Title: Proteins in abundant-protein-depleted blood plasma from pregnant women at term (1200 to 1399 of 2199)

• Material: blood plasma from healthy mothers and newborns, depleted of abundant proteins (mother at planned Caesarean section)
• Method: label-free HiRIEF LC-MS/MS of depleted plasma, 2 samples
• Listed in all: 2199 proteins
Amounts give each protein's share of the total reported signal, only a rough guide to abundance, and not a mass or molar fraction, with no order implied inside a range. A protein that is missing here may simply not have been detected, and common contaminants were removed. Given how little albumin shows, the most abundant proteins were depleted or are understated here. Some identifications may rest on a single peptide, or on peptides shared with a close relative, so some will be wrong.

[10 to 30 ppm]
• Acetyl-CoA carboxylase 1 (ACACA)
• Tartrate-resistant acid phosphatase type 5 (ACP5)
• Adhesion G protein-coupled receptor L4 (ADGRL4)
• All-trans-retinol dehydrogenase [NAD(+)] ADH4 (ADH4)
• Adenosylhomocysteinase 3 (AHCYL2)
• 4-trimethylaminobutyraldehyde dehydrogenase (ALDH9A1)
• alpha-1-microglobulin/bikunin precursor (AMBP)
• anti-Mullerian hormone receptor, type II (AMHR2)
• Angiopoietin-related protein 4 (ANGPTL4)
• Ankyrin repeat domain-containing protein 11 (ANKRD11)
• Annexin A3 (ANXA3)
• Apolipoprotein C-II (APOC2)
• ADP-ribosylation factor 3 (ARF3)
• Cyclic AMP-dependent transcription factor ATF-6 alpha (ATF6)
• UDP-GlcNAc:betaGal beta-1,3-N-acetylglucosaminyltransferase 8 (B3GNT8)
• Beta-1,4-galactosyltransferase 1 (B4GALT1)
• Complement C1q and tumor necrosis factor-related protein 9A (C1QTNF9)
• Complement C1s subcomponent (C1S)
• complement component 1, s subcomponent (C1S)
• Complement C4-A (C4A)
• Calumenin (CALU)
• Coiled-coil domain-containing protein 80 (CCDC80)
• C-C motif chemokine 15 (CCL15)
• C-C motif chemokine 16 (CCL16)
• CCN family member 3 (CCN3)
• CD36 molecule (thrombospondin receptor) (CD36)
• Chondroadherin (CHAD)
• C-type lectin domain family 11, member A (CLEC11A)
• ceroid-lipofuscinosis, neuronal 5 (CLN5)
• Collagen alpha-1(III) chain (COL3A1)
• Collagen alpha-1(V) chain (COL5A1)
• Centrosomal P4.1-associated protein (CPAP)
• Carbamoyl-phosphate synthase [ammonia], mitochondrial (CPS1)
• Probable serine carboxypeptidase CPVL (CPVL)
• Corticoliberin (CRH)
• Cysteine-rich secretory protein 3 (CRISP3)
• Lambda-crystallin homolog (CRYL1)
• Cathepsin G (CTSG)
• cytochrome c, somatic (CYCS)
• drebrin-like (DBNL)
• Beta-defensin 106 (DEFB106A)
• deoxyribose-phosphate aldolase (putative) (DERA)
• Ectonucleotide pyrophosphatase/phosphodiesterase family member 7 (ENPP7)
• EPH receptor B2 (EPHB2)
• endothelial cell adhesion molecule (ESAM)
• Exostosin-like 2 (EXTL2)
• Pseudokinase FAM20A (FAM20A)
• F-box only protein 7 (FBXO7)
• fibroblast growth factor receptor 4 (FGFR4)
• Peptidyl-prolyl cis-trans isomerase FKBP9 (FKBP9)
• follistatin-like 3 (secreted glycoprotein) (FSTL3)
• GABA(A) receptor-associated protein like 1 (GABARAPL1)
• Polypeptide N-acetylgalactosaminyltransferase 1 (GALNT1)
• N-acetylgalactosaminyltransferase 7 (GALNT7)
• grancalcin, EF-hand calcium binding protein (GCA)
• Rab GDP dissociation inhibitor alpha (GDI1)
• GDP-L-fucose synthase (GFUS)
• gamma-glutamylcyclotransferase (GGCT)
• Glycine dehydrogenase (decarboxylating), mitochondrial (GLDC)
• Glycolipid transfer protein domain-containing protein 2 (GLTPD2)
• Guanine nucleotide-binding protein G(I)/G(S)/G(O) subunit gamma-11 (GNG11)
• glutamic-oxaloacetic transaminase 1-like 1 (GOT1L1)
• Glyoxylate reductase/hydroxypyruvate reductase (GRHPR)
• General transcription factor 3C polypeptide 4 (GTF3C4)
• Histone H4 (H4C1)
• hydroxyacylglutathione hydrolase (HAGH)
• heme binding protein 1 (HEBP1)
• Hexokinase-3 (HK3)
• HLA class I histocompatibility antigen, C alpha chain (HLA-C)
• HLA class II histocompatibility antigen, DP beta 1 chain (HLA-DPB1)
• hydroxysteroid (11-beta) dehydrogenase 1 (HSD11B1)
• Heat shock 70 kDa protein 1B (HSPA1B)
• Intercellular adhesion molecule 3 (ICAM3)
• Immunoglobulin heavy variable 3-23 (IGHV3-23)
• Probable non-functional immunoglobulin heavy variable 3-38 (IGHV3-38)
• immunoglobulin heavy variable 3-64 (IGHV3-64)
• Immunoglobulin kappa variable 1-17 (IGKV1-17)
• Immunoglobulin kappa variable 1-6 (IGKV1-6)
• Immunoglobulin kappa variable 1D-16 (IGKV1D-16)
• Immunoglobulin lambda constant 2 (IGLC2)
• immunoglobulin lambda-like polypeptide 5 (IGLL5)
• Immunoglobulin lambda variable 7-46 (IGLV7-46)
• immunoglobulin superfamily, member 8 (IGSF8)
• interleukin 1 receptor-like 1 (IL1RL1)
• Inhibin beta B chain (INHBB)
• integrin alpha FG-GAP repeat containing 1 (ITFG1)
• Integrin alpha-1 (ITGA1)
• integrin, alpha 7 (ITGA7)
• integrin, beta 5 (ITGB5)
• Intelectin-1 (ITLN1)
• Lysine-specific demethylase 2A (KDM2A)
• Dyslexia-associated protein KIAA0319-like protein (KIAA0319L)
• Keratin, type II cytoskeletal 8 (KRT8)
• Alpha-lactalbumin (LALBA)
• Laminin subunit alpha-3 (LAMA3)
• Laminin subunit gamma-2 (LAMC2)
• Laminin subunit gamma-3 (LAMC3)
• Beta-1,3-N-acetylglucosaminyltransferase lunatic fringe (LFNG)
• Galectin-1 (LGALS1)
• lipase A, lysosomal acid, cholesterol esterase (LIPA)
• Prelamin-A/C (LMNA)
• Leucine-rich repeats and immunoglobulin-like domains protein 2 (LRIG2)
• Leucine-rich repeat-containing protein 4C (LRRC4C)
• lymphocyte-specific protein 1 (LSP1)
• latent transforming growth factor beta binding protein 2 (LTBP2)
• latent transforming growth factor beta binding protein 3 (LTBP3)
• Latent-transforming growth factor beta-binding protein 4 (LTBP4)
• Latexin (LXN)
• Mitogen-activated protein kinase 1 (MAPK1)
• myristoylated alanine-rich protein kinase C substrate (MARCKS)
• mannan-binding lectin serine peptidase 1 (C4/C2 activating component of Ra-reactive factor) (MASP1)
• Matrilin-2 (MATN2)
• Malate dehydrogenase, cytoplasmic (MDH1)
• NADP-dependent malic enzyme (ME1)
• meprin A, beta (MEP1B)
• Alpha-1,6-mannosyl-glycoprotein 2-beta-N-acetylglucosaminyltransferase (MGAT2)
• Stromelysin-3 (MMP11)
• matrix metallopeptidase 19 (MMP19)
• methylenetetrahydrofolate dehydrogenase (NADP+ dependent) 1, methenyltetrahydrofolate cyclohydrolase, formyltetrahydrofolate synthetase (MTHFD1)
• myosin, light chain 6, alkali, smooth muscle and non-muscle (MYL6)
• Myocilin (MYOC)
• Nucleosome assembly protein 1-like 4 (NAP1L4)
• Nectin-4 (NECTIN4)
• Na(+)/H(+) exchange regulatory cofactor NHE-RF1 (NHERF1)
• NME/NM23 nucleoside diphosphate kinase 2 (NME2)
• nicotinamide nucleotide adenylyltransferase 1 (NMNAT1)
• NPC intracellular cholesterol transporter 2 (NPC2)
• Neuronal pentraxin receptor (NPTXR)
• platelet-activating factor acetylhydrolase 1b, catalytic subunit 3 (29kDa) (PAFAH1B3)
• peptidase domain containing associated with muscle regeneration 1 (PAMR1)
• protocadherin 9 (PCDH9)
• Protocadherin beta-15 (PCDHB15)
• Protein-L-isoaspartate(D-aspartate) O-methyltransferase (PCMT1)
• Programmed cell death protein 6 (PDCD6)
• phosphodiesterase 5A, cGMP-specific (PDE5A)
• protein disulfide isomerase family A, member 4 (PDIA4)
• Glycerol-3-phosphate phosphatase (PGP)
• pipecolic acid oxidase (PIPOX)
• Extracellular tyrosine-protein kinase PKDCC (PKDCC)
• 1-phosphatidylinositol 4,5-bisphosphate phosphodiesterase eta-1 (PLCH1)
• Plexin-A1 (PLXNA1)
• Plexin-A2 (PLXNA2)
• Melanocyte protein PMEL (PMEL)
• Podocalyxin (PODXL)
• Protein O-linked-mannose beta-1,2-N-acetylglucosaminyltransferase 1 (POMGNT1)
• Serine/threonine-protein phosphatase PP1-alpha catalytic subunit (PPP1CA)
• prolyl endopeptidase (PREP)
• proline-rich coiled-coil 2B (PRRC2B)
• pregnancy specific beta-1-glycoprotein 1 (PSG1)
• Pregnancy-specific beta-1-glycoprotein 3 (PSG3)
• Proteasome subunit beta type-5 (PSMB5)
• Serine/threonine-protein phosphatase 2A activator (PTPA)
• Tyrosine-protein phosphatase non-receptor type 6 (PTPN6)
• Ras-related protein Rab-1A (RAB1A)
• Ras-related protein Rap-1b (RAP1B)
• Ras suppressor protein 1 (RSU1)
• Protein S100-P (S100P)
• Sec1 family domain-containing protein 1 (SCFD1)
• Secretoglobin family 3A member 1 (SCGB3A1)
• Secretoglobin family 3A member 2 (SCGB3A2)
• sidekick cell adhesion molecule 1 (SDK1)
• Semaphorin-4G (SEMA4G)
• Semaphorin-6A (SEMA6A)
• serpin peptidase inhibitor, clade B (ovalbumin), member 6 (SERPINB6)
• seizure related 6 homolog (mouse)-like (SEZ6L)
• Secreted frizzled-related protein 4 (SFRP4)
• shisa family member 5 (SHISA5)
• Sialoadhesin (SIGLEC1)
• Tyrosine-protein phosphatase non-receptor type substrate 1 (SIRPA)
• Zinc transporter ZIP9 (SLC39A9)
• SLIT and NTRK-like protein 3 (SLITRK3)
• Antileukoproteinase (SLPI)
• Staphylococcal nuclease domain-containing protein 1 (SND1)
• Superoxide dismutase [Mn], mitochondrial (SOD2)
• serine peptidase inhibitor, Kunitz type, 2 (SPINT2)
• suppression of tumorigenicity 13 (colon carcinoma) (Hsp70 interacting protein) (ST13)
• Stress-induced-phosphoprotein 1 (STIP1)
• sulfotransferase family, cytosolic, 1A, phenol-preferring, member 1 (SULT1A1)
• TAF5-like RNA polymerase II p300/CBP-associated factor-associated factor 65 kDa subunit 5L (TAF5L)
• Transgelin (TAGLN)
• Transgelin-2 (TAGLN2)
• tubulin folding cofactor A (TBCA)
• T-cell immunoglobulin and mucin domain-containing protein 4 (TIMD4)
• Metalloproteinase inhibitor 3 (TIMP3)
• tubulointerstitial nephritis antigen-like 1 (TINAGL1)
• Transmembrane protein 130 (TMEM130)
• Transmembrane protease serine 6 (TMPRSS6)
• Tenascin (TNC)
• Translationally-controlled tumor protein (TPT1)
• tRNA methyltransferase 11-2 homolog (S. cerevisiae) (TRMT112)
• thioredoxin reductase 1 (TXNRD1)
• Ubiquitin-like modifier-activating enzyme 7 (UBA7)
• ubiquitin B (UBB)
• Ubiquitin-conjugating enzyme E2 L3 (UBE2L3)
• Ubiquitin-conjugating enzyme E2 variant 1 (UBE2V1)
• uroporphyrinogen decarboxylase (UROD)
• uroporphyrinogen III synthase (UROS)
• Ubiquitin carboxyl-terminal hydrolase 14 (USP14)
• Tryptophan--tRNA ligase, cytoplasmic (WARS1)
• Zyxin (ZYX)